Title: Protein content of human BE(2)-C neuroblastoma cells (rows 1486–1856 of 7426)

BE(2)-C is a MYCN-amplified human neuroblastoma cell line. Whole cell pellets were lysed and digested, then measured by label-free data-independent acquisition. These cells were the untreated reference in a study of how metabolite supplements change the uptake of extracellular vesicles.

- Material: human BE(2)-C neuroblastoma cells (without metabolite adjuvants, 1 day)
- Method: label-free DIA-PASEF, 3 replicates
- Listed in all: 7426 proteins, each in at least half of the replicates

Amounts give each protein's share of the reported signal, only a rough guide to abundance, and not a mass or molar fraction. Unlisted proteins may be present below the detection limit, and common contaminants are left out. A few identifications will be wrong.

- NIF3L1 | 0.012%
- RHOT2 | 0.012%
- ERGIC1 | 0.012%
- HMOX2 | 0.012%
- HMGCS1 | 0.012%
- TMEM106B | 0.012%
- TH | 0.012%
- FSD1 | 0.012%
- CLPP | 0.012%
- GTPBP1 | 0.011%
- GSTM3 | 0.011%
- TOMM7 | 0.011%
- PRPF4 | 0.011%
- CYRIB | 0.011%
- ACOT9 | 0.011%
- USP11 | 0.011%
- ADRM1 | 0.011%
- MRPS26 | 0.011%
- SNAP91 | 0.011%
- STT3B | 0.011%
- SCAMP3 | 0.011%
- FAM98B | 0.011%
- EIF2B1 | 0.011%
- ACTN3 | 0.011%
- CDIPT | 0.011%
- FNDC3A | 0.011%
- BOP1 | 0.011%
- MAP2K2 | 0.011%
- ATAD1 | 0.011%
- AK6 | 0.011%
- YKT6 | 0.011%
- CYB561 | 0.011%
- TIMM17B | 0.011%
- NDUFC2 | 0.011%
- NAE1 | 0.011%
- SRP72 | 0.011%
- CAMK2D | 0.011%
- PELO | 0.011%
- SNX3 | 0.011%
- ALG2 | 0.011%
- ACADVL | 0.011%
- MT-ND1 | 0.011%
- TNPO3 | 0.011%
- DDX23 | 0.011%
- DPYSL5 | 0.011%
- ABHD12 | 0.011%
- PLAA | 0.011%
- PPP3CB | 0.011%
- EMC1 | 0.011%
- BCL2L13 | 0.011%
- GFM2 | 0.011%
- PAIP1 | 0.011%
- EIF4A2 | 0.011%
- SNX1 | 0.011%
- CTNNB1 | 0.011%
- NUP210 | 0.011%
- DCX | 0.011%
- DDX52 | 0.011%
- PPAN | 0.011%
- FADS2 | 0.011%
- POLR2H | 0.011%
- METAP2 | 0.011%
- DYNLRB1 | 0.011%
- CTNNBL1 | 0.011%
- EXOSC2 | 0.011%
- HMGN2 | 0.011%
- MRPS11 | 0.011%
- DCTN2 | 0.011%
- NUP133 | 0.011%
- PRMT7 | 0.011%
- COQ9 | 0.011%
- PTRH2 | 0.011%
- UBA3 | 0.011%
- ALG1 | 0.011%
- GOLT1B | 0.011%
- PHOX2A | 0.011%
- LRRC47 | 0.011%
- SAE1 | 0.011%
- NPTN | 0.011%
- GLOD4 | 0.011%
- TP53I3 | 0.011%
- PLEC | 0.011%
- ZC3HAV1 | 0.011%
- MICAL2 | 0.011%
- ATP13A1 | 0.011%
- TCAF1 | 0.011%
- VPS29 | 0.011%
- MRPS15 | 0.011%
- SMARCE1 | 0.011%
- MRPL1 | 0.011%
- NDUFA12 | 0.011%
- CMPK1 | 0.011%
- RAD23A | 0.011%
- NDUFB7 | 0.011%
- PPP1R7 | 0.011%
- MRPL9 | 0.011%
- ATP6AP1 | 0.011%
- RBM12 | 0.011%
- GBA1 | 0.011%
- FAM162A | 0.011%
- RPA1 | 0.011%
- PIN1 | 0.011%
- ALG5 | 0.011%
- FLAD1 | 0.011%
- POLDIP3 | 0.011%
- GMFB | 0.011%
- BLM | 0.011%
- PSME1 | 0.011%
- TLN2 | 0.011%
- GEMIN5 | 0.011%
- PDLIM4 | 0.011%
- CDK5RAP3 | 0.011%
- AP1G1 | 0.011%
- NTPCR | 0.011%
- ARL2 | 0.011%
- BPNT1 | 0.011%
- RER1 | 0.011%
- RAP1GDS1 | 0.011%
- DOLPP1 | 0.011%
- RFC2 | 0.011%
- MYH11 | 0.011%
- ALDH4A1 | 0.011%
- SKIC8 | 0.011%
- FKBP8 | 0.011%
- VTA1 | 0.011%
- C11orf98 | 0.011%
- ZNF207 | 0.011%
- COPS7B | 0.011%
- HIBCH | 0.011%
- CDK4 | 0.011%
- SF3B4 | 0.011%
- PDXP | 0.01%
- EXOSC9 | 0.01%
- SPRYD4 | 0.01%
- CPSF7 | 0.01%
- DNM1 | 0.01%
- PDLIM7 | 0.01%
- TMA7 | 0.01%
- SAR1B | 0.01%
- KRR1 | 0.01%
- PPP6C | 0.01%
- DNAJC3 | 0.01%
- SRP19 | 0.01%
- CYRIA | 0.01%
- APOE | 0.01%
- ABCC1 | 0.01%
- MSH2 | 0.01%
- PUS7 | 0.01%
- LSM12 | 0.01%
- GTF3C2 | 0.01%
- GRB2 | 0.01%
- POLR1C | 0.01%
- CLPTM1 | 0.01%
- DHFR | 0.01%
- LAMB1 | 0.01%
- NIT2 | 0.01%
- COLGALT1 | 0.01%
- GPS1 | 0.01%
- BAX | 0.01%
- CNDP2 | 0.01%
- NRAS | 0.01%
- DDX56 | 0.01%
- PNN | 0.01%
- ATXN2L | 0.01%
- POLRMT | 0.01%
- MRPS30 | 0.01%
- NUP214 | 0.01%
- ZMPSTE24 | 0.01%
- PCOLCE | 0.01%
- NUP54 | 0.01%
- ERCC3 | 0.01%
- IQGAP2 | 0.01%
- GLYR1 | 0.01%
- SGTA | 0.01%
- RANBP2 | 0.01%
- ABCF2 | 0.01%
- ATP4A | 0.01%
- SURF1 | 0.01%
- RECQL | 0.01%
- VCL | 0.01%
- CHD8 | 0.01%
- MTFP1 | 0.01%
- ZNF512 | 0.01%
- CDV3 | 0.01%
- SNX6 | 0.01%
- PBK | 0.01%
- MTCH1 | 0.01%
- PNO1 | 0.01%
- SCP2 | 0.01%
- TRMT112 | 0.01%
- IDE | 0.01%
- OGA | 0.01%
- CSNK2A2 | 0.01%
- SRPK1 | 0.0099%
- EDC4 | 0.0099%
- UCHL5 | 0.0099%
- PSMD7 | 0.0099%
- SH3GL1 | 0.0099%
- MRPL18 | 0.0099%
- PREP | 0.0099%
- KIF7 | 0.0099%
- SNRPC | 0.0099%
- GRWD1 | 0.0099%
- CADM1 | 0.0099%
- WDR46 | 0.0099%
- PTK7 | 0.0099%
- FLNB | 0.0098%
- PWP1 | 0.0098%
- COPS4 | 0.0098%
- ACOT2 | 0.0098%
- PGLS | 0.0098%
- ADK | 0.0098%
- MSI2 | 0.0098%
- ELAVL2 | 0.0098%
- ELMOD2 | 0.0098%
- ITGA1 | 0.0098%
- RFC4 | 0.0098%
- RFC5 | 0.0098%
- KDM1A | 0.0098%
- ASAP2 | 0.0098%
- GTF3C5 | 0.0098%
- DNMT3A | 0.0098%
- FKBP9 | 0.0098%
- MRPL16 | 0.0097%
- CTBP1 | 0.0097%
- LYRM7 | 0.0097%
- DLK1 | 0.0097%
- DDX42 | 0.0097%
- BTF3L4 | 0.0097%
- DDX54 | 0.0097%
- NUP85 | 0.0097%
- TMEM65 | 0.0097%
- LARS2 | 0.0097%
- PPP5C | 0.0097%
- UBLCP1 | 0.0097%
- COPS6 | 0.0097%
- NOP9 | 0.0096%
- NDUFB11 | 0.0096%
- CHLSN | 0.0096%
- NUP155 | 0.0096%
- EIF1AX | 0.0096%
- GSS | 0.0096%
- CLINT1 | 0.0096%
- IWS1 | 0.0096%
- NCOA5 | 0.0096%
- DHX30 | 0.0096%
- JUP | 0.0096%
- MTA1 | 0.0096%
- PSMD5 | 0.0096%
- PURA | 0.0096%
- MRPL28 | 0.0096%
- NUP107 | 0.0096%
- MMAB | 0.0096%
- BSCL2 | 0.0095%
- CNTFR | 0.0095%
- IPO9 | 0.0095%
- FKBP5 | 0.0095%
- TMEM201 | 0.0095%
- GIGYF2 | 0.0095%
- CLPB | 0.0095%
- SMARCD1 | 0.0095%
- DPP3 | 0.0095%
- HGF | 0.0094%
- MRPS24 | 0.0094%
- XPOT | 0.0094%
- NIP7 | 0.0094%
- IMP3 | 0.0094%
- NDUFA5 | 0.0094%
- M6PR | 0.0094%
- AARS2 | 0.0094%
- PPP3CA | 0.0094%
- PPP3CC | 0.0094%
- VRK1 | 0.0094%
- NUP160 | 0.0094%
- RAP2C | 0.0094%
- PSMD9 | 0.0094%
- CRABP1 | 0.0094%
- YLPM1 | 0.0094%
- TACO1 | 0.0094%
- HPCAL1 | 0.0094%
- NRM | 0.0094%
- MTX1 | 0.0093%
- LIN7A | 0.0093%
- CTCF | 0.0093%
- ATPAF1 | 0.0093%
- MTHFS | 0.0093%
- RMDN1 | 0.0093%
- RHOB | 0.0093%
- CPOX | 0.0093%
- SCAF4 | 0.0093%
- NOC4L | 0.0093%
- SLTM | 0.0092%
- PRPSAP1 | 0.0092%
- EIF2B4 | 0.0092%
- ARPC5L | 0.0092%
- OGT | 0.0092%
- PPME1 | 0.0092%
- COQ5 | 0.0092%
- SUN2 | 0.0092%
- DNAJC11 | 0.0092%
- CSTF1 | 0.0092%
- TRIR | 0.0092%
- KIF2C | 0.0092%
- SEC24C | 0.0092%
- DNM2 | 0.0092%
- POR | 0.0092%
- SART1 | 0.0092%
- MRPS12 | 0.0091%
- IGF2R | 0.0091%
- MIX23 | 0.0091%
- LASP1 | 0.0091%
- DDX49 | 0.0091%
- CUL3 | 0.0091%
- CHERP | 0.0091%
- WDR5 | 0.0091%
- FUNDC2 | 0.0091%
- LMF2 | 0.0091%
- NEFH | 0.0091%
- MT-ND5 | 0.0091%
- TIMMDC1 | 0.0091%
- NUP50 | 0.0091%
- BAG6 | 0.0091%
- COTL1 | 0.009%
- QTRT1 | 0.009%
- COPS5 | 0.009%
- RALA | 0.009%
- PAK3 | 0.009%
- RAVER1 | 0.009%
- NOL10 | 0.009%
- MCCC1 | 0.009%
- KIF2A | 0.009%
- ANO6 | 0.009%
- EIF2B5 | 0.009%
- MDC1 | 0.009%
- PTPA | 0.009%
- DHX36 | 0.009%
- NAMPT | 0.0089%
- RPUSD2 | 0.0089%
- UTP15 | 0.0089%
- LIG3 | 0.0089%
- UBFD1 | 0.0089%
- AKAP12 | 0.0089%
- LARP1B | 0.0089%
- ACOT1 | 0.0089%
- SUCLG2 | 0.0089%
- EIF5B | 0.0089%
- AFG3L2 | 0.0089%
- MAPT | 0.0089%
- SLC29A1 | 0.0089%
- CSTF2 | 0.0089%
- MRPL34 | 0.0089%
- GSK3B | 0.0089%
- FASTKD5 | 0.0089%
- MRPS17 | 0.0089%
- CFL2 | 0.0089%
- UCK2 | 0.0089%
- EIF2AK2 | 0.0089%
- ASL | 0.0088%
- HLA-C | 0.0088%
- FLOT1 | 0.0088%
- LAMTOR3 | 0.0088%
- GSTK1 | 0.0088%
- ATP2B1 | 0.0088%
- MDN1 | 0.0088%
- RBM34 | 0.0088%
- SLC35B2 | 0.0088%
- APP | 0.0088%
- PTBP2 | 0.0088%
- RAB5IF | 0.0088%
- ADD1 | 0.0088%
- MAPK1 | 0.0087%